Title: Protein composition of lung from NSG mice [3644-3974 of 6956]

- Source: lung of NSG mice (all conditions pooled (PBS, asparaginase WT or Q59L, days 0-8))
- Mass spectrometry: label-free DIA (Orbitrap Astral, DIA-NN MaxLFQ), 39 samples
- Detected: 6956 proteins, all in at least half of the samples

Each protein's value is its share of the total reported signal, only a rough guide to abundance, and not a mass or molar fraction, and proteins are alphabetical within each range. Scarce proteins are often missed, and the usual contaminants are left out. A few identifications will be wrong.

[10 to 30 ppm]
Abca5 (Cholesterol transporter ABCA5); Abcb10 (ATP-binding cassette sub-family B member 10, mitochondrial); Abcc3 (ATP-binding cassette sub-family C member 3); Acad11 (Acyl-CoA dehydrogenase family member 11); Actbl2 (Beta-actin-like protein 2); Afg2b (ATPase family gene 2 protein homolog B); Afm (Afamin); Agap3 (Arf-GAP with GTPase, ANK repeat and PH domain-containing protein 3); Agfg2 (Arf-GAP domain and FG repeat-containing protein 2); AI182371 (Expressed sequence AI182371); Akap1 (A-kinase anchor protein 1, mitochondrial); Aldh5a1 (Succinate-semialdehyde dehydrogenase, mitochondrial); Alg9 (Alpha-1,2-mannosyltransferase ALG9).
Anapc1 (Anaphase-promoting complex subunit 1); Ankrd46 (Ankyrin repeat domain-containing protein 46); Ano1 (Anoctamin-1); Apoc4 (Apolipoprotein C-IV); Arfgap1 (ADP-ribosylation factor GTPase-activating protein 1); Arhgap23 (Rho GTPase-activating protein 23); Arhgap25 (Rho GTPase-activating protein 25); Arhgap9 (ArhGAP9); Arhgef15 (Rho guanine nucleotide exchange factor 15); Armt1 (Damage-control phosphatase ARMT1); Asap2 (Arf-GAP with SH3 domain, ANK repeat and PH domain-containing protein 2); Atad2b (ATPase family, AAA domain containing 2B); Atp11b (Phospholipid-transporting ATPase IF).
Bcas2 (Pre-mRNA-splicing factor SPF27); Bckdk (Branched-chain alpha-ketoacid dehydrogenase kinase); Bid (BH3-interacting domain death agonist); Bloc1s1 (Biogenesis of lysosome-related organelles complex 1 subunit 1); Bloc1s4 (Biogenesis of lysosome-related organelles complex 1 subunit 4); Bod1l (Biorientation of chromosomes in cell division protein 1-like 1); Braf (Serine/threonine-protein kinase B-raf); Brcc3 (Lys-63-specific deubiquitinase BRCC36); Brd7 (Bromodomain-containing protein 7); Bud31 (Protein BUD31 homolog); C2cd2 (C2 domain-containing protein 2); C2cd2l (Phospholipid transfer protein C2CD2L); Cap2 (Adenylyl cyclase-associated protein 2).
Casp7 (Caspase-7); Cc2d1a (Coiled-coil and C2 domain-containing protein 1A); Cd14 (Monocyte differentiation antigen CD14); Cd47 (Leukocyte surface antigen CD47); Cdc42ep2 (Cdc42 effector protein 2); Cdc73 (Parafibromin); Cdk1 (Cyclin-dependent kinase 1); Cdk17 (Cyclin-dependent kinase 17); Cep135 (Centrosomal protein of 135 kDa); Cfap20 (Cilia- and flagella-associated protein 20); Cfhr4 (Complement factor H-related 4); Clcn3 (H(+)/Cl(-) exchange transporter 3); Clstn1 (Calsyntenin-1).
Cluh (Clustered mitochondria protein homolog); Cntln (Centlein); Coa7 (Cytochrome c oxidase assembly factor 7); Cog1 (Conserved oligomeric Golgi complex subunit 1); Cog3 (Conserved oligomeric Golgi complex subunit 3); Cog5 (Conserved oligomeric Golgi complex subunit 5); Col5a1 (Collagen alpha-1(V) chain); Commd1 (COMM domain-containing protein 1); Commd3 (COMM domain-containing protein 3); Commd7 (COMM domain-containing protein 7); Copz2 (Coatomer subunit zeta-2); Coq10a (Coenzyme Q-binding protein COQ10 homolog B, mitochondrial); Crocc (Rootletin).
Cstf1 (Cleavage stimulation factor subunit 1); Ctbs (Di-N-acetylchitobiase); Dapk3 (Death-associated protein kinase 3); Dcaf11 (DDB1- and CUL4-associated factor 11); Dcp1a (mRNA-decapping enzyme 1A); Ddx18 (ATP-dependent RNA helicase DDX18); Dennd2b (DENN domain-containing protein 2B); Deptor (DEP domain-containing mTOR-interacting protein); Dhrs3 (Short-chain dehydrogenase/reductase 3); Dis3l (DIS3-like exonuclease 1); Dlc1 (Rho GTPase-activating protein 7); Dmxl1 (DmX-like protein 1); Dnajc2 (DnaJ homolog subfamily C member 2).
Dus3l (tRNA-dihydrouridine(47) synthase [NAD(P)(+)]-like); Ecsit (Evolutionarily conserved signaling intermediate in Toll pathway, mitochondrial); Eefsec (Selenocysteine-specific elongation factor); Efnb1 (Ephrin-B1); Ehbp1l1 (EH domain-binding protein 1-like protein 1); Eif2ak2 (Interferon-induced, double-stranded RNA-activated protein kinase); Elp2 (Elongator complex protein 2); Elp3 (Elongator complex protein 3); Engase (Cytosolic endo-beta-N-acetylglucosaminidase); Epb41l1 (Band 4.1-like protein 1); Ephb3 (Ephrin type-B receptor 3); Exosc8 (Exosome complex component RRP43); Fam3a (Protein FAM3A).
Fam3c (Protein FAM3C); Fam98c (Family with sequence similarity 98, member C); Fer (Tyrosine-protein kinase Fer); Fig4 (Polyphosphoinositide phosphatase); Fip1l1 (Pre-mRNA 3'-end-processing factor FIP1); Fkbp7 (Peptidyl-prolyl cis-trans isomerase FKBP7); Flrt3 (Leucine-rich repeat transmembrane protein FLRT3); Focad (Focadhesin); Fpgt (Fucose-1-phosphate guanylyltransferase); Fundc2 (FUN14 domain-containing protein 2); Gab1 (GRB2-associated-binding protein 1); Gale (UDP-glucose 4-epimerase); Gbp5 (Guanylate-binding protein 5).
Gca (Grancalcin); Gchfr (GTP cyclohydrolase 1 feedback regulatory protein); Gnpnat1 (Glucosamine 6-phosphate N-acetyltransferase); Gpc4 (Glypican-4); Gpihbp1 (Glycosylphosphatidylinositol-anchored high density lipoprotein-binding protein 1); Grk5 (G protein-coupled receptor kinase 5); Gtf3c1 (General transcription factor 3C polypeptide 1); Gtf3c3 (General transcription factor IIIC, polypeptide 3); H2-Ab1 (H-2 class II histocompatibility antigen, A-D beta chain); H2-T24 (Histocompatibility 2, T region locus 24); Hars2 (Histidine--tRNA ligase, mitochondrial); Hcfc2 (Host cell factor 2); Hdac7 (Histone deacetylase 7).
Heatr5b (HEAT repeat-containing protein 5B); Hgsnat (Heparan-alpha-glucosaminide N-acetyltransferase); Hk3 (Hexokinase-3); Hscb (Iron-sulfur cluster co-chaperone protein HscB); Hypk (Huntingtin-interacting protein K); Inpp5k (Inositol polyphosphate 5-phosphatase K); Ipo4 (Importin-4); Irag2 (Inositol 1,4,5-triphosphate receptor associated 2); Irx1 (Iroquois-class homeodomain protein IRX-1); Itgad (Integrin alpha-D); Itgal (Integrin alpha-L); Itgb5 (Integrin beta-5); Kbtbd11 (Kelch repeat and BTB domain-containing protein 11).
Kpna6 (Importin subunit alpha-7); Letmd1 (LETM1 domain-containing protein 1); Lgmn (Legumain); Limk2 (LIM domain kinase 2); Lrp4 (Low-density lipoprotein receptor-related protein 4); Lrrk2 (Leucine-rich repeat serine/threonine-protein kinase 2); Ltn1 (E3 ubiquitin-protein ligase listerin); Lyplal1 (Lysophospholipase-like protein 1); Mad1l1 (Mitotic spindle assembly checkpoint protein MAD1); Man2b2 (Epididymis-specific alpha-mannosidase); Mat1a (S-adenosylmethionine synthase isoform type-1); Mcm4 (DNA replication licensing factor MCM4); Mcmbp (Mini-chromosome maintenance complex-binding protein).
Mcrip1 (Mapk-regulated corepressor-interacting protein 1); Mical2 ([F-actin]-monooxygenase MICAL2); Micu2 (Calcium uptake protein 2, mitochondrial); Mmaa (Methylmalonic aciduria type A homolog, mitochondrial); Mmab (Corrinoid adenosyltransferase MMAB); Msln (Mesothelin); Mtmr6 (Phosphatidylinositol-3,5-bisphosphate 3-phosphatase MTMR6); Mtr (Methionine synthase); Mvk (Mevalonate kinase); Myo1f (Unconventional myosin-If); Myom2 (Myomesin 2); Naa35 (N-alpha-acetyltransferase 35, NatC auxiliary subunit); Naglu (Alpha-N-acetylglucosaminidase).
Nat2 (Arylamine N-acetyltransferase 2); Ndrg1 (Protein NDRG1); Ndufaf4 (NADH dehydrogenase [ubiquinone] 1 alpha subcomplex assembly factor 4); Ndufs5 (NADH dehydrogenase [ubiquinone] iron-sulfur protein 5); Ndufs6 (NADH dehydrogenase [ubiquinone] iron-sulfur protein 6, mitochondrial); Nectin1 (Nectin-1); Nfix (Nuclear factor 1 X-type); Nolc1 (Nucleolar and coiled-body phosphoprotein 1); Ntn1 (Netrin-1); Nup153 (Nuclear pore complex protein Nup153); Nup50 (Nuclear pore complex protein Nup50); Nup62 (Nuclear pore glycoprotein p62); Nup85 (Nuclear pore complex protein Nup85).
Nxf1 (Nuclear RNA export factor 1); Odad2 (Outer dynein arm-docking complex subunit 2); Oga (Protein O-GlcNAcase); Ogfr (Opioid growth factor receptor); Oma1 (Metalloendopeptidase OMA1, mitochondrial); Orm2 (Alpha-1-acid glycoprotein 2); Osbpl11 (Oxysterol-binding protein-related protein 11); Oxa1l (Mitochondrial inner membrane protein OXA1L); Palmd (Palmdelphin); Pard3b (Partitioning defective 3 homolog B); Pbld2 (Phenazine biosynthesis-like domain-containing protein 2); Pbrm1 (Protein polybromo-1); Pcdhgc3 (Protocadherin gamma-C3).
Pcolce2 (Procollagen C-endopeptidase enhancer 2); Pdgfrb (Platelet-derived growth factor receptor beta); Pdpk1 (3-phosphoinositide-dependent protein kinase 1); Pdzd8 (PDZ domain-containing protein 8); Pelp1 (Proline-, glutamic acid- and leucine-rich protein 1); Pes1 (Pescadillo homolog); Pggt1b (Geranylgeranyl transferase type-1 subunit beta); Phkb (Phosphorylase b kinase regulatory subunit beta); Phospho1 (Phosphoethanolamine/phosphocholine phosphatase); Phykpl (5-phosphohydroxy-L-lysine phospho-lyase); Piezo1 (Piezo-type mechanosensitive ion channel component 1); Pigk (GPI-anchor transamidase); Pigu (GPI-anchor transamidase component PIGU).
Pik3ap1 (Phosphoinositide 3-kinase adapter protein 1); Pik3c2a (Phosphatidylinositol 4-phosphate 3-kinase C2 domain-containing subunit alpha); Pik3cg (Phosphatidylinositol 4,5-bisphosphate 3-kinase catalytic subunit gamma isoform); Pip5k1c (Phosphatidylinositol 4-phosphate 5-kinase type-1 gamma); Pitpnm2 (Membrane-associated phosphatidylinositol transfer protein 2); Plekha1 (Pleckstrin homology domain-containing family A member 1); Plekha5 (Pleckstrin homology domain containing, family A member 5); Plekha7 (Pleckstrin homology domain-containing family A member 7); Plxnd1 (Plexin-D1); Ppm1h (Protein phosphatase 1H); Ppp1r8 (Nuclear inhibitor of protein phosphatase 1); Ppp4c (Serine/threonine-protein phosphatase 4 catalytic subunit); Ppp4r3a (Serine/threonine-protein phosphatase 4 regulatory subunit 3A).
Prkaa2 (5'-AMP-activated protein kinase catalytic subunit alpha-2); Prkce (Protein kinase C epsilon type); Prkch (Protein kinase C eta type); Prkd1 (Serine/threonine-protein kinase D1); Prmt2 (Protein arginine N-methyltransferase 2); Prpf39 (Pre-mRNA-processing factor 39); Psmd10 (26S proteasome non-ATPase regulatory subunit 10); Psmg2 (Proteasome assembly chaperone 2); Psmg4 (Proteasome assembly chaperone 4); Ptpn9 (Tyrosine-protein phosphatase non-receptor type 9); Ptprb (Receptor-type tyrosine-protein phosphatase beta); Ptrh2 (Peptidyl-tRNA hydrolase 2, mitochondrial); Rab11fip5 (Rab11 family-interacting protein 5).
Rab2b (Ras-related protein Rab-2B); Rab4a (Ras-related protein Rab-4A); Rab8b (Ras-related protein Rab-8B); Rabl6 (Rab-like protein 6); Rars2 (Probable arginine--tRNA ligase, mitochondrial); Rasgrp2 (RAS guanyl-releasing protein 2); Rassf8 (Ras association domain-containing protein 8); Rbbp4 (Histone-binding protein RBBP4); Rbfox1 (RNA binding protein fox-1 homolog 1); Rbm22 (Pre-mRNA-splicing factor RBM22); Rbsn (Rabenosyn-5); Rcor1 (REST corepressor 1); Rdh14 (Retinol dehydrogenase 14).
Recql (ATP-dependent DNA helicase Q1); Reps2 (RalBP1-associated Eps domain-containing protein 2); Rfk (Riboflavin kinase); Rgl2 (Ral guanine nucleotide dissociation stimulator-like 2); Rnasel (2-5A-dependent ribonuclease); Rnaset2a/Rnaset2b (Ribonuclease T2-A); Rngtt (mRNA-capping enzyme); Rpa1 (Replication protein A 70 kDa DNA-binding subunit); Rpa3 (Replication protein A 14 kDa subunit); Rpap3 (RNA polymerase II-associated protein 3); Rrp9 (U3 small nucleolar RNA-interacting protein 2); RtcA (RNA 3'-terminal phosphate cyclase); Rtf2 (Replication termination factor 2).
Sash1 (SAM and SH3 domain-containing protein 1); Sbno1 (Protein strawberry notch homolog 1); Sdf2 (Stromal cell-derived factor 2); Sdf4 (45 kDa calcium-binding protein); Sel1l (Protein sel-1 homolog 1); Selenoo (Protein adenylyltransferase SelO, mitochondrial); Sema3c (Semaphorin-3C); Sh3bp1 (SH3 domain-binding protein 1); Shank1 (SH3 and multiple ankyrin repeat domains protein 1); Siglec1 (Sialoadhesin); Sirpa (Tyrosine-protein phosphatase non-receptor type substrate 1); Slc25a35 (Solute carrier family 25 member 35); Slc30a1 (Proton-coupled zinc antiporter SLC30A1).
Slc44a1 (Choline transporter-like protein 1); Slc8a2 (Sodium/calcium exchanger 2); Smad1 (Mothers against decapentaplegic homolog 1); Smap2 (Stromal membrane-associated protein 2); Smchd1 (Structural maintenance of chromosomes flexible hinge domain-containing protein 1); Snapin (SNARE-associated protein Snapin); Snrk (SNF-related serine/threonine-protein kinase); Sorbs2 (Sorbin and SH3 domain-containing protein 2); Sorl1 (Sortilin-related receptor); Sowahc (Ankyrin repeat domain-containing protein SOWAHC); Sp110 (Sp110 nuclear body protein); Sqstm1 (Sequestosome-1); Stard13 (StAR-related lipid transfer protein 13).
Stard5 (StAR-related lipid transfer protein 5); Stat2 (Signal transducer and activator of transcription 2); Sugp1 (SURP and G-patch domain-containing protein 1); Sympk (Symplekin); Syn2 (Synapsin-2); Tacc2 (Transforming acidic coiled-coil-containing protein 2); Taco1 (Translational activator of cytochrome c oxidase 1); Tacstd2 (Tumor-associated calcium signal transducer 2); Tamm41 (Phosphatidate cytidylyltransferase, mitochondrial); Tapbpl (Tapasin-related protein); Tars3 (Threonine--tRNA ligase 2, cytoplasmic); Tax1bp1 (Tax1-binding protein 1 homolog); Tbc1d1 (TBC1 domain family member 1).
Tbl1x (F-box-like/WD repeat-containing protein TBL1X); Tbl2 (Transducin beta-like protein 2); Tbxas1 (Thromboxane-A synthase); Tcf25 (Ribosome quality control complex subunit TCF25); Thtpa (Thiamine-triphosphatase); Timm21 (Mitochondrial import inner membrane translocase subunit Tim21); Tinag (Tubulointerstitial nephritis antigen-like); Tlr3 (Toll-like receptor 3); Tmem119 (Transmembrane protein 119); Tmem175 (Endosomal/lysosomal proton channel TMEM175); Tmem176b (Transmembrane protein 176B); Tmem223 (Transmembrane protein 223); Tmem87a (Transmembrane protein 87A).
Tp53bp1 (TP53-binding protein 1); Tprg1l (Tumor protein p63-regulated gene 1-like protein); Trappc5 (Trafficking protein particle complex subunit 5); Trappc9 (Trafficking protein particle complex subunit 9); Trim2 (Tripartite motif-containing protein 2); Trip11 (Thyroid hormone receptor interactor 11); Trpv2 (Transient receptor potential cation channel subfamily V member 2); Tubgcp3 (Gamma-tubulin complex component 3); Txlna (Alpha-taxilin); Ubac2 (Ubiquitin-associated domain-containing protein 2); Ube2h (Ubiquitin-conjugating enzyme E2 H); Ube2j1 (Ubiquitin-conjugating enzyme E2 J1); Ubl4a (Ubiquitin-like protein 4A).
Ublcp1 (Ubiquitin-like domain-containing CTD phosphatase 1); Ubxn1 (UBX domain-containing protein 1); Ufsp2 (Ufm1-specific protease 2); Unc13d (Protein unc-13 homolog D); Usp25 (Ubiquitin carboxyl-terminal hydrolase 25); Vangl1 (Vang-like protein 1); Vps26c (Vacuolar protein sorting-associated protein 26C); Vps37c (Vacuolar protein sorting-associated protein 37C); Was (Actin nucleation-promoting factor WAS); Wbp11 (WW domain-binding protein 11); Wdfy3 (WD repeat and FYVE domain-containing protein 3); Wdfy4 (WD repeat- and FYVE domain-containing protein 4); Wipf2 (WAS/WASL-interacting protein family member 2).
Wwc2 (Protein WWC2); Xrcc5 (X-ray repair cross-complementing protein 5); Zbtb20 (Zinc finger and BTB domain-containing protein 20); Zc3h11a (Zinc finger CCCH domain-containing protein 11A); Zc3h7b (Zinc finger CCCH type containing 7B); Znf512 (Zinc finger protein 512).